GNTI – Alpha-1,3-mannosyl-glycoprotein 2-beta-N-acetylglucosaminyltransferase, Arabidopsis thaliana

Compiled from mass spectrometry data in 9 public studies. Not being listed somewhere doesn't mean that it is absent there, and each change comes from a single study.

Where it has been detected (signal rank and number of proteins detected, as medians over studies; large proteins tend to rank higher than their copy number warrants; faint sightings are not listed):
• cultured cells | #1600 of 3500 (1 study)
• root | #2400 of 7600 (3 studies, 2200 to 3400)
• seed | #2600 of 7800 (1 study)
• leaf epidermis (Arabidopsis thaliana with Fusarium graminearum) | #2300 of 3600 (1 study)
• cell suspension culture | #3100 of 4800 (1 study)

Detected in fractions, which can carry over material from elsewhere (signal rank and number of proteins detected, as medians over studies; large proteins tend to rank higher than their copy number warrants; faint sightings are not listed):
• seed, monosomes | #920 of 6300 (1 study)
• root, plasma membrane | #900 of 4800 (1 study)
• seed, polysomes | #1500 of 5300 (1 study)

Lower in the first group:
• imbibed (48 h) vs after-ripened seeds, monosomal fraction [seeds of Arabidopsis thaliana accession Col-0]: 6.3x (n=3)
• imbibed (48 h) vs after-ripened seeds, monosomal fraction [seeds of Arabidopsis thaliana accession Cvi-0]: 5.9x (n=3)
• Cvi-0 vs Col-0, imbibed seeds, polysomal fraction [seeds of Arabidopsis thaliana accession Cvi-0 vs seeds of Arabidopsis thaliana accession Col-0]: 2.3x (n=3)